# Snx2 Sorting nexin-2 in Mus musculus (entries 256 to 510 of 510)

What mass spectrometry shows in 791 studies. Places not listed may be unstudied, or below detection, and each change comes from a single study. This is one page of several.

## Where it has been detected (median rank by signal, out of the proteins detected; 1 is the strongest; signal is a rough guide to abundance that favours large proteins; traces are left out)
- muscle stem cells; #1600 of 5900 (2 studies, 1500 to 1700)
- astrocytes; #1700 of 6800 (2 studies, 1600 to 1900)
- granulosa cells; #1200 of 3200 (1 study)
- cerebrospinal fluid; #1100 of 2500 (2 studies, 670 to 1400)
- testis; #1600 of 5500 (8 studies, middle half 1300 to 1900)
- retinal progenitor cells; #1500 of 4700 (1 study)
- cerebral cortex; #1500 of 4800 (14 studies, middle half 1300 to 1700)
- cortical neurons (Mus musculus with West Nile virus); #1500 of 4800 (1 study)
- retina; #1400 of 4500 (11 studies, middle half 1000 to 1600)
- blood basophils; #1300 of 3700 (1 study)
- hippocampal graft (Homo sapiens with Mus musculus); #1900 of 7600 (1 study)
- activated T cells; #1000 of 2300 (1 study)
- RIL-175 cells; #960 of 1900 (1 study)
- small intestine epithelium; #1400 of 4200 (2 studies, 1200 to 1700)
- cortex; #1400 of 4200 (3 studies, 1000 to 1600)
- muscle-tendon junction; #1300 of 3400 (1 study)
- preMegE bone marrow progenitors; #1500 of 4200 (1 study)
- primary neurons; #2200 of 9200 (1 study)
- hepatocytes; #1600 of 4900 (4 studies, 780 to 2400)
- rectus femoris muscle; #1200 of 2700 (1 study)
- skeletal muscle; #1300 of 3300 (15 studies, middle half 1100 to 1500)
- Paneth cells; #1500 of 4600 (1 study)
- CT26 cells; #1100 of 2100 (1 study)
- sperm; #1600 of 4600 (2 studies, 1300 to 1800)
- TtT/GF cells; #1000 of 2000 (1 study)
- tibialis anterior muscle; #1300 of 3000 (1 study)
- Neuro-2a cells; #1900 of 6900 (3 studies, 1400 to 2200)
- Paneth cells (Mus musculus with Salmonella enterica); #1600 of 4600 (1 study)
- liver-recruited macrophages; #1600 of 4600 (1 study)
- quadriceps muscle; #1300 of 3100 (3 studies, 1100 to 1700)
- muscle satellite cells; #1200 of 2700 (1 study)
- ventral tegmental area; #1400 of 3200 (1 study)
- brainstem; #1700 of 5000 (2 studies, 1300 to 2100)
- mixed forebrain culture; #1400 of 3300 (1 study)
- embryonic cerebral cortex; #1900 of 6200 (2 studies)
- forebrain excitatory neurons; #1700 of 4700 (1 study)
- colon absorptive progenitor cells; #990 of 1600 (1 study)
- cancer-associated fibroblasts; #1800 of 5500 (1 study)
- corpus callosum; #1800 of 5100 (2 studies, 1400 to 2200)
- medial prefrontal cortex; #1200 of 2400 (1 study)
- soleus muscle; #1600 of 4200 (5 studies, 1000 to 1900)
- gastrocnemius muscle; #1500 of 3800 (4 studies, 1200 to 2200)
- colon enterocytes; #980 of 1500 (1 study)
- primary myoblasts; #1800 of 5000 (2 studies, 1700 to 1900)
- NSC-34 cells; #2000 of 6300 (1 study)
- round spermatids; #2000 of 6100 (2 studies)
- neural retina; #2000 of 6200 (2 studies, 1700 to 2300)
- KP-1 cells; #1600 of 3600 (1 study)
- C2C12 myoblasts; #1100 of 1700 (1 study)
- Pfa1 embryonic fibroblasts; #1200 of 1900 (1 study)
- Purkinje cells; #1400 of 2600 (1 study)
- flexor digitorum brevis muscle; #1100 of 1700 (1 study)
- motor cortex; #1200 of 2100 (1 study)
- C2C12 myotubes; #1700 of 3700 (4 studies, 820 to 2400)
- triceps brachii muscle; #1300 of 2000 (1 study)
- colon epithelium (Mus musculus with Citrobacter rodentium); #2300 of 6300 (1 study)
- heart infarct border zone; #1600 of 2900 (1 study)
- mini-oocytes; #2300 of 6000 (1 study)
- cortical cultures; #2000 of 4200 (1 study)
- pulmonary artery smooth muscle cells; #1500 of 2200 (1 study)
- aortic root; #1600 of 2400 (1 study)
- cortical cultures (Mus musculus with Human alphaherpesvirus 1); #2100 of 4100 (1 study)
- hippocampal CA pyramidal cell layer; #2000 of 3800 (1 study)
- superior mesenteric artery; #1600 of 2400 (1 study)
- dentate gyrus granule cell layer; #2000 of 3700 (1 study)
- morula; #2300 of 4300 (2 studies, 1900 to 2800)
- E0771 cells; #3100 of 6000 (1 study)

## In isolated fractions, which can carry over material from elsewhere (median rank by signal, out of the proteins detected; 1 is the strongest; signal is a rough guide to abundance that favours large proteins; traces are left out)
- MH-S cells, extracellular vesicles; #180 of 4300 (1 study)
- bone marrow, cytoplasm; #370 of 7300 (1 study)
- liver, post-nuclear supernatant; #290 of 3800 (1 study)
- bone marrow-derived macrophages, phagosomes; #260 of 2100 (1 study)
- C2C12 cells, cytoplasm; #540 of 6900 (1 study)
- bone marrow-derived dendritic cells, phagosomes; #360 of 2300 (1 study)
- kidney, nuclear extract; #650 of 7200 (1 study)
- primary myoblasts, cytoplasm; #500 of 3800 (1 study)
- cancer-associated fibroblasts, culture medium; #470 of 3400 (1 study)
- T-cell blasts, T-cell immunological synaptosomes; #490 of 3300 (1 study)
- brain microvessels, microvascular fragments; #850 of 9100 (1 study)
- J774 macrophages, light membranes; #500 of 3100 (1 study)
- lung, integral membranes; #420 of 2200 (1 study)
- embryonic fibroblasts, cytoplasm; #430 of 2000 (1 study)
- liver, cytoplasm; #780 of 6600 (1 study)
- heart, membranes; #710 of 4900 (1 study)
- liver, extracellular vesicles; #380 of 1400 (1 study)
- astrocytes, culture medium; #620 of 3400 (1 study)
- lung, nuclear extract; #920 of 7400 (1 study)
- liver, mitochondria; #500 of 2000 (1 study)
- tail tendon, soluble fraction; #570 of 2600 (1 study)
- gonadal white adipocytes, culture medium; #950 of 6900 (1 study)
- liver, extracellular matrix; #620 of 2800 (1 study)
- E0771 LM2 cells, plasma membrane; #680 of 3300 (1 study)
- gastrocnemius muscle, soluble fraction; #780 of 4300 (1 study)
- embryonic fibroblasts, membranes; #730 of 3700 (1 study)
- small intestinal epithelial cells, cytosol; #880 of 4900 (1 study)
- intestinal organoids, mitochondria; #650 of 2700 (1 study)
- liver, nuclear extract; #1000 of 6500 (1 study)
- embryonic stem cells, cytosol; #730 of 3300 (1 study)
- heart left ventricle, soluble fraction; #820 of 3800 (1 study)
- iKras PDAC cells, OOPS organic phase; #710 of 2800 (1 study)
- RAW264.7 cells, phagosomes; #720 of 2800 (1 study)
- stem cells, chromatin; #920 of 4300 (1 study)
- cerebral cortex, synaptoneurosomes; #1300 of 8600 (1 study)
- induced regulatory T cells, cell surface; #700 of 2400 (1 study)
- mesothelial cells, cytosol; #960 of 4200 (1 study)
- hepatic stellate cells, cytosol; #870 of 3100 (1 study)
- bone marrow neutrophils, neutrophil extracellular traps; #1100 of 4600 (1 study)
- T-cell blasts, exosomes; #940 of 3500 (1 study)
- bone marrow, membranes; #1500 of 8500 (1 study)
- cortical neuron soma, soma; #1300 of 5800 (1 study)
- hippocampus, cytosol; #1500 of 7800 (1 study)
- GT1-7 cells, light organelle pellet; #1000 of 3500 (1 study)
- striatum, synaptosomes; #1500 of 7800 (1 study)
- cortical neuron neurites, neurites; #1200 of 4500 (1 study)
- bone marrow neutrophils, neutrophil extracellular traps (Mus musculus with SFTS virus); #1200 of 4200 (1 study)
- cerebral cortex, cytosol; #1700 of 8200 (1 study)
- inferior colliculus, synaptosome-enriched P2 fraction; #1300 of 4700 (1 study)
- mesothelial cells, membranes; #1500 of 6000 (1 study)
- cerebral cortex, synaptosomes; #1800 of 8100 (1 study)
- hippocampus, synaptosomes; #1600 of 6600 (2 studies, 1100 to 2100)
- small intestinal epithelial cells, membranes; #1600 of 6400 (1 study)

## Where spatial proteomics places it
- cytoplasm (UniProt gives early endosome membrane and cell projection); liver

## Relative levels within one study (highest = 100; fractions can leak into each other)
- spleen 100, lung 28, thymus 25, kidney 14
- blastocyst 100, morula 12, late 1-cell embryo 7, 8-cell embryo 7, down to late 2-cell embryo 4
- tendon 100, muscle-tendon junction 41, skeletal muscle 33
- cultured microglia 100, BV-2 cells 87, microglia 40
- subcutaneous white adipose tissue 100, kidney 83, gonadal adipose tissue 76, lung 71, down to heart 30
- paw skin 100, sciatic nerve 97, dorsal root ganglion 41, dorsal spinal cord 36
- fractions of neural stem cells: cytosol 100, whole 74, nucleus 20
- fractions of 4T1 cells: large extracellular vesicles 100, 2800 g pellet 83, blebbisomes 41, small extracellular vesicles 41, down to motile vesicles 15

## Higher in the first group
- 8-cell embryo vs 4-cell embryo [mouse oocytes and preimplantation embryos]: 1.6× (n=3)
- angiotensin II infusion vs saline [aorta segments of adult male Ldlr-/- mice]: 1.8× (n=48)
- blastocyst vs full-grown oocyte [blastocysts from C57BL/6J female x PWK/PhJ male mice, cultured in vitro from 8-cell embryos vs full-grown oocytes of C57BL/6J female mice]: 180× (n=2)
- L-carnitine vs none, both under mTOR inhibitor for 2 days [single pre-implantation mouse embryos]: 1.6× (n=5)
- L-carnitine vs none, both under mTOR inhibitor for 5 days [single pre-implantation mouse embryos]: 1.7× (n=4)
- Compound 27 Elovl1 inhibitor (7 days) vs vehicle [membrane fraction of bone marrow cells from INR leukemic mice co-cultured with bone marrow endothelial cells]: 1.7× (n=3)
- 4 weeks high-fat diet then 4 weeks chow vs 8 weeks regular chow [epididymal visceral white adipose tissue of mice]: 1.8× (n=5)
- heterozygous Chchd10 mutant knock-in vs wild type [heart tissue of mice]: 1.6× (n=4)
- Barth syndrome model vs wild type, both given solvent [heart tissue of mice]: 2.9× (n=3)
- AML1-ETO-driven vs MLL-AF9-driven leukemia [leukemia stem cell-enriched GFP+Kit+ bone marrow cells from mice transplanted with LSK cells transduced with an oncogene]: 2.2× (n=4)
- Apc/Smad4 intestinal cancer cachexia vs wild-type littermates, females [liver of C57BL/6N-background mice]: 1.4× (n=2)
- Apc/Smad4 intestinal cancer cachexia vs wild-type littermates, males [liver of C57BL/6N-background mice]: 1.5× (n=2)
- SEKI melanoma xenograft cachexia vs tumour-free controls, females [liver of BALB/c nude mice]: 1.3× (n=2)
- NRF1 knockout vs control [liver of adult C57BL/6 mice]: 1.8× (n=12)
- 4 weeks vs 1 week of age [spleen of C57BL/6J mice]: 1.5× (n=10)
- activated (CD11a-positive) vs control (CD11a-negative) CD4+ T cells, in wild-type mice [flow-sorted splenic CD4+ T cells from Plasmodium chabaudi-infected mice at day 6 of infection]: 1.6× (n=3)
- human aromatase overexpression (AROM+) vs wild type [testis of 11-month-old male mice]: 2.4× (n=3)

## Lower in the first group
- low-quality vs standard-quality feeder layer, medium at 16 h [conditioned medium of lethally irradiated mouse 3T3-J2 fibroblast feeder cells]: 2.9× (n=3)
- activated vs naive [primary B cells from mouse lymph nodes]: 1.8× (n=3)
- anti-CD40 + IL-4 (40 h) vs naive [B cells purified from lymph nodes of adult C57BL/6 mice]: 2× (n=3)
- anti-IgM (40 h) vs naive [B cells purified from lymph nodes of adult C57BL/6 mice]: 1.9× (n=3)
- anti-IgM + anti-CD40 (40 h) vs naive [B cells purified from lymph nodes of adult C57BL/6 mice]: 2.3× (n=3)
- anti-IgM + anti-CD40 + IL-4 (40 h) vs naive [B cells purified from lymph nodes of adult C57BL/6 mice]: 2.6× (n=3)
- anti-IgM + IL-4 (40 h) vs naive [B cells purified from lymph nodes of adult C57BL/6 mice]: 2.6× (n=3)
- CPT1 inhibitor vs none, both under mTOR inhibitor for 5 days [single pre-implantation mouse embryos]: 1.7× (n=4)
- FOXO inhibitor vs none, both with L-carnitine under mTOR inhibitor for 5 days [single pre-implantation mouse embryos]: 1.7× (n=5)
- CD3/CD28 activation for 48 h vs non-stimulated, empty vector [primary CD4+ T cells from mice transduced with an empty vector]: 1.5× (n=4)
- CD3/CD28 stimulation for 48 h vs not stimulated, Foxk1 knockout [CD8+ T cells from wild-type mice]: 1.6× (n=4)
- wild-type C. rodentium-attached cells (6 dpi) vs uninfected [EpCAM+ colonic epithelial cells sorted from distal colon of C57BL/6 mice]: 1.5× (n=3)
- CRM12 C. rodentium-attached cells (6 dpi) vs uninfected [EpCAM+ colonic epithelial cells sorted from distal colon of C57BL/6 mice]: 1.5× (n=3)
- CYLD-deficient vs wild-type, day 4 of reprogramming [mouse embryonic fibroblasts and early iPSC colonies during reprogramming with Yamanaka factors]: 1.9× (n=3)
- 48 h of epiblast-like cell induction vs untreated [mouse embryonic stem cells (E14TG2a) differentiated towards epiblast-like cells]: 1.6× (n=4)
- 72 h of epiblast-like cell induction vs untreated [mouse embryonic stem cells (E14TG2a) differentiated towards epiblast-like cells]: 1.7× (n=4)
- serum/LIF steady state vs 2iL ground state [mouse E14Tg2a embryonic stem cells]: 1.7× (n=3)
- 2iL to serum/LIF for 7 days vs 2iL [mouse E14Tg2a embryonic stem cells]: 1.5× (n=3)
- 72 h vs 0 h [mouse embryonic stem cell-derived gastruloids]: 1.6× (n=3)
- LPS (24 h) vs untreated, in MARCKS knockout cells [immortalized mouse macrophages with CRISPR MARCKS knockout]: 1.6× (n=3)
- high-fat diet-induced obesity vs chow-fed control [inguinal white adipose tissue of adult male C57BL/6J mice]: 1.8× (n=5)
- wild-type Citrobacter rodentium infection vs uninfected [intestinal epithelial cells isolated from the colon of mice]: 1.4× (n=2)
- E15.5 vs E14 [neocortex lysate of CD-1 mice]: 1.9× (n=3)
- valinomycin with oleic acid vs valinomycin alone [mouse NIH-3T3 fibroblasts]: 2.3× (n=3)
- postnatal day 5 vs day 2 [oocytes isolated from mouse ovaries]: 3.2× (n=6)
- postnatal day 10 vs day 5 [oocytes isolated from mouse ovaries]: 1.5× (n=6)
- postnatal day 15 vs day 10 [oocytes isolated from mouse ovaries]: 3.1× (n=6)

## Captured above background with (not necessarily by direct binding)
- astrocyte TurboID pull-down vs tdTomato control pull-down, both LPS-injected [streptavidin pull-downs of biotinylated proteins from cortex of adult mice with astrocyte-specific AAV expression]: 3.7× (n=3)
- CD5-OST pull-down vs wild-type control pull-down, not stimulated [Strep-Tactin pull-downs from short-term expanded primary CD4+ T cells of mice]: 5.1× (n=3)
- CD5-OST pull-down vs wild-type control pull-down, anti-CD3 and anti-CD4 stimulation for 120 s [Strep-Tactin pull-downs from short-term expanded primary CD4+ T cells of mice]: 5.8× (n=3)
- APEX2 labeling vs APEX2-negative control [streptavidin pull-downs from striatum of adult mice with APEX2 expressed in dopaminergic neurons]: quantified only in Str APEX2 (n=4)
- Anxa1-Cre APEX2 pull-down vs Cre-negative control, Lrrk2 G2019S vehicle [streptavidin pull-downs of APEX2-biotinylated proteins from the substantia nigra pars compacta of adult mice with Anxa1-Cre-targeted dopamine neurons]: 6.5× (n=3)
- PP1γ antibody pull-down vs IgG control [anti-PP1γ immunoprecipitation from testis of adult C57BL/6 mice]: quantified only in PP1γ IP (n=3)
- APEX2 labeling vs APEX2-negative control [streptavidin pull-downs from ventral midbrain of adult mice with APEX2 expressed in dopaminergic neurons]: quantified only in VM APEX2 (n=4)

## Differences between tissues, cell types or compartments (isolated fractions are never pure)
- MoVes vs small EVs [extracellular vesicles from mouse 4T1 breast cancer cells]: 2.4× lower (n=3)
- MoVes vs large EVs [extracellular vesicles from mouse 4T1 breast cancer cells]: 7.6× lower (n=3)
- GFP-positive interneurons vs GFP-negative cells, both from sham mice [Mus musculus]: 4× lower (n=6)
- GFP-positive interneurons vs GFP-negative cells, both sham [Mus musculus]: 3.6× lower (n=6)
- cTECs vs mTECs [Mus musculus]: 1.4× higher (n=3)
- crypt region (Paneth cell-enriched) vs smooth muscle [laser-capture microdissected regions of mouse small intestine]: 2.4× lower (n=3)
- kidney vs brain [Mus musculus]: 1.5× higher (n=2)
- kidney vs liver, ZT4 [Mus musculus nuclear extract]: 1.7× higher (n=3)
- kidney vs liver, ZT7 [Mus musculus nuclear extract]: 1.7× higher (n=3)
- liver vs brain [Mus musculus]: 1.3× higher (n=2)
- lung vs kidney [Mus musculus]: 1.8× higher (n=3)
- lung vs liver [Mus musculus membranes]: 3.6× higher (n=3)
- mesangial cells vs endothelial cells [Mus musculus]: 1.8× lower (n=5)
- nucleus vs whole cell input [mouse neural stem cells]: 3.6× lower (n=4)
- nucleus vs cytosol [mouse neural stem cells]: 5× lower (n=4)
- sorted mast cells vs total peritoneal exudate cells [Mus musculus]: 2× lower (n=6)
- TIS vs parental cell lysate [Mus musculus T-cell blasts]: 2.4× higher (n=3)
- TIS vs parental cell lysate [Mus musculus T-cell blasts]: 2× higher (n=3)
- CD8+ vs CD4+ T-cell blast lysate [Mus musculus T-cell blasts]: 1.5× lower (n=3)
- tendon vs central muscle [soleus muscle of mice, dissected into parts]: 2.8× higher (n=4)
- tendon vs muscle-tendon junction [soleus muscle of mice, dissected into parts]: 2.4× higher (n=4)
- thymus vs spleen [Mus musculus]: 4.4× lower (n=3)

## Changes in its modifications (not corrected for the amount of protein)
- S117 phosphorylation (Q9CWK8): insulin stimulation vs no insulin, both untreated [3T3-L1 adipocytes differentiated in culture from fibroblasts]: 2.4× higher (n=4)
- S117 phosphorylation (Q9CWK8): MEK inhibitor vs DMSO [mouse Ba/F3 pro-B cells expressing JAK2 V617F]: quantified only in DMSO (n=4)
- S119 phosphorylation (Q9CWK8): insulin (100 nM, 10 min) vs no insulin, in dexamethasone-treated cells [mouse 3T3-L1 adipocytes differentiated in culture]: 2.1× lower (n=4)
- S119 phosphorylation (Q9CWK8): dexamethasone vs untreated, both insulin-stimulated [mouse 3T3-L1 adipocytes differentiated in culture]: 2.9× higher (n=4)
- S119 phosphorylation (Q9CWK8): antimycin A vs untreated, both insulin-stimulated [mouse 3T3-L1 adipocytes differentiated in culture]: 6.7× higher (n=4)
- S119 phosphorylation (Q9CWK8): dexamethasone vs untreated, both unstimulated [mouse 3T3-L1 adipocytes differentiated in culture]: 3.5× higher (n=4)
- S119 phosphorylation (Q9CWK8): antimycin A vs untreated, both unstimulated [mouse 3T3-L1 adipocytes differentiated in culture]: 5.2× higher (n=4)
- S119 phosphorylation (Q9CWK8): high KCl (56 mM, 5 min) vs low KCl (5.6 mM, 5 min) [cultured hippocampal neurons from mouse embryos (DIV21)]: 2.6× lower (n=4)
- S185 phosphorylation (Q9CWK8): dexamethasone vs untreated, both insulin-stimulated [mouse 3T3-L1 adipocytes differentiated in culture]: 2.1× higher (n=4)
- S185 phosphorylation (Q9CWK8): dexamethasone vs untreated, both unstimulated [mouse 3T3-L1 adipocytes differentiated in culture]: 2.1× higher (n=4)
- S185 phosphorylation (Q9CWK8): long-acting glucagon analogue vs vehicle, chow diet [liver of mice]: 2.6× higher (n=4)
- S185 phosphorylation (Q9CWK8): Fgfr2 lacking exon 18 overexpression vs GFP [mouse NMuMG mammary epithelial cells stably expressing the indicated construct]: 1.9× lower (n=4)
- S185 phosphorylation (Q9CWK8): Fgfr2 lacking exon 18 vs full-length Fgfr2 [mouse NMuMG mammary epithelial cells stably expressing the indicated construct]: 1.6× lower (n=4)
- S185 phosphorylation (Q9CWK8): Fgfr2 lacking exon 18 fused to Bicc1 vs full-length Fgfr2 fused to Bicc1 [mouse NMuMG mammary epithelial cells stably expressing the indicated construct]: 1.5× lower (n=3)
- S277 phosphorylation (Q9CWK8): etoposide (0.5 µM, 4 h) vs untreated [mouse embryonic stem cells grown in SILAC medium]: 3.1× lower (n=2)
- S94 phosphorylation (Q9CWK8): insulin (100 nM, 10 min) vs no insulin, in MPQ-treated cells [mouse 3T3-L1 adipocytes differentiated in culture]: 15× lower (n=4)
- S94 phosphorylation (Q9CWK8): dexamethasone vs untreated, both unstimulated [mouse 3T3-L1 adipocytes differentiated in culture]: 5.4× lower (n=4)
- S94 phosphorylation (Q9CWK8): EPO vs untreated, wild-type JAK2 [mouse Ba/F3 pro-B cells expressing JAK2]: 1.5× lower (n=4)
- S94 phosphorylation (Q9CWK8): MEK inhibitor vs DMSO [mouse Ba/F3 pro-B cells expressing JAK2 V617F]: 2.9× lower (n=4)
- S94 phosphorylation (Q9CWK8): 30 min of epiblast-like cell induction vs untreated [mouse embryonic stem cells (E14TG2a) differentiated towards epiblast-like cells]: quantified only in 30 min (n=4)
- S94 phosphorylation (Q9CWK8): 6 h of epiblast-like cell induction vs untreated [mouse embryonic stem cells (E14TG2a) differentiated towards epiblast-like cells]: quantified only in 6 h (n=4)
- S94 phosphorylation (Q9CWK8): 72 h of epiblast-like cell induction vs untreated [mouse embryonic stem cells (E14TG2a) differentiated towards epiblast-like cells]: quantified only in 72 h (n=4)
- S97 phosphorylation (Q9CWK8): JAK2 V617F vs wild-type JAK2, both untreated [mouse Ba/F3 pro-B cells expressing JAK2]: 1.5× higher (n=4)
- S97 phosphorylation (Q9CWK8): MEK inhibitor vs DMSO [mouse Ba/F3 pro-B cells expressing JAK2 V617F]: 3.2× lower (n=4)
- S97 phosphorylation (Q9CWK8): 5 min of epiblast-like cell induction vs untreated [mouse embryonic stem cells (E14TG2a) differentiated towards epiblast-like cells]: 3.2× higher (n=4)
- S97 phosphorylation (Q9CWK8): 30 min of epiblast-like cell induction vs untreated [mouse embryonic stem cells (E14TG2a) differentiated towards epiblast-like cells]: 3× higher (n=4)
- S97 phosphorylation (Q9CWK8): 1 h of epiblast-like cell induction vs untreated [mouse embryonic stem cells (E14TG2a) differentiated towards epiblast-like cells]: 3.9× higher (n=4)
- S97 phosphorylation (Q9CWK8): 4OHT induction of cRAF-ErT2 (2 h) vs non-induced, both with DMSO [Erk1-knockout, Erk2-null mouse embryonic stem cells expressing analogue-sensitive Erk2 Q103A and inducible cRAF-ErT2]: 1.4× higher (n=3)
- T101 phosphorylation (Q9CWK8): BCNU and auranofin (2 h) vs untreated, both stimulated with insulin [3T3-L1 adipocytes differentiated in culture from fibroblasts]: 3.5× higher (n=4)
- T101 phosphorylation (Q9CWK8): insulin (100 nM, 10 min) vs no insulin, in control cells [mouse 3T3-L1 adipocytes differentiated in culture]: 2.5× lower (n=6)
- T101 phosphorylation (Q9CWK8): insulin (100 nM, 10 min) vs no insulin, in dexamethasone-treated cells [mouse 3T3-L1 adipocytes differentiated in culture]: 2.2× lower (n=4)
- T101 phosphorylation (Q9CWK8): insulin (100 nM, 10 min) vs no insulin, in MPQ-treated cells [mouse 3T3-L1 adipocytes differentiated in culture]: 2.6× lower (n=4)
- T101 phosphorylation (Q9CWK8): chronic insulin vs untreated, both insulin-stimulated [mouse 3T3-L1 adipocytes differentiated in culture]: 2× higher (n=4)
- T101 phosphorylation (Q9CWK8): JAK2 V617F vs wild-type JAK2, both untreated [mouse Ba/F3 pro-B cells expressing JAK2]: 1.5× higher (n=4)
- T101 phosphorylation (Q9CWK8): MEK inhibitor vs DMSO [mouse Ba/F3 pro-B cells expressing JAK2 V617F]: 1.9× lower (n=4)
- T101 phosphorylation (Q9CWK8): quizartinib (24 h) vs untreated [mouse Ba/F3 cells expressing FLT3-ITD with the insertion in the juxtamembrane domain]: 2.7× lower (n=4)
- T101 phosphorylation (Q9CWK8): 5 min of epiblast-like cell induction vs untreated [mouse embryonic stem cells (E14TG2a) differentiated towards epiblast-like cells]: 3.1× higher (n=4)
- T101 phosphorylation (Q9CWK8): 30 min of epiblast-like cell induction vs untreated [mouse embryonic stem cells (E14TG2a) differentiated towards epiblast-like cells]: 2.3× higher (n=4)
- T101 phosphorylation (Q9CWK8): 1 h of epiblast-like cell induction vs untreated [mouse embryonic stem cells (E14TG2a) differentiated towards epiblast-like cells]: 2.5× higher (n=4)
- T101 phosphorylation (Q9CWK8): 4OHT induction of cRAF-ErT2 (2 h) vs non-induced, both with DMSO [Erk1-knockout, Erk2-null mouse embryonic stem cells expressing analogue-sensitive Erk2 Q103A and inducible cRAF-ErT2]: 1.3× higher (n=3)
- T104 phosphorylation (Q9CWK8): BCNU and auranofin (2 h) vs untreated, both without insulin [3T3-L1 adipocytes differentiated in culture from fibroblasts]: 7.1× higher (n=4)
- T104 phosphorylation (Q9CWK8): insulin stimulation vs no insulin, both untreated [3T3-L1 adipocytes differentiated in culture from fibroblasts]: 8.6× higher (n=4)
- T104 phosphorylation (Q9CWK8): dexamethasone vs untreated, both unstimulated [mouse 3T3-L1 adipocytes differentiated in culture]: 4.2× higher (n=4)
- T104 phosphorylation (Q9CWK8): JAK2 V617F vs wild-type JAK2, both untreated [mouse Ba/F3 pro-B cells expressing JAK2]: 1.7× higher (n=4)
- T104 phosphorylation (Q9CWK8): HBSS starvation (1 h) vs fed DMEM, in ULK1-re-expressing cells [ULK1/ULK2 double knockout mouse embryonic fibroblasts]: 1.9× lower (n=5)
- T104 phosphorylation (Q9CWK8): 5 min of epiblast-like cell induction vs untreated [mouse embryonic stem cells (E14TG2a) differentiated towards epiblast-like cells]: 3.2× higher (n=4)
- T104 phosphorylation (Q9CWK8): 30 min of epiblast-like cell induction vs untreated [mouse embryonic stem cells (E14TG2a) differentiated towards epiblast-like cells]: 2.8× higher (n=4)
- T104 phosphorylation (Q9CWK8): 32 °C vs 37 °C, both in 350 mOsm/l medium [quiescent primary lung fibroblasts from mice, grown to confluence in culture]: 1.4× lower (n=2)
- T106 phosphorylation (Q9CWK8): insulin (100 nM, 10 min) vs no insulin, in chronic insulin-treated cells [mouse 3T3-L1 adipocytes differentiated in culture]: 7.2× higher (n=4)
- T106 phosphorylation (Q9CWK8): insulin (100 nM, 10 min) vs no insulin, in MPQ-treated cells [mouse 3T3-L1 adipocytes differentiated in culture]: 32× higher (n=4)
- T107 phosphorylation (Q9CWK8): insulin (100 nM, 10 min) vs no insulin, in chronic insulin-treated cells [mouse 3T3-L1 adipocytes differentiated in culture]: 10× higher (n=4)
- T107 phosphorylation (Q9CWK8): insulin (100 nM, 10 min) vs no insulin, in TNF-treated cells [mouse 3T3-L1 adipocytes differentiated in culture]: 2.9× higher (n=4)
- T107 phosphorylation (Q9CWK8): insulin (100 nM, 10 min) vs no insulin, in MPQ-treated cells [mouse 3T3-L1 adipocytes differentiated in culture]: 20× higher (n=4)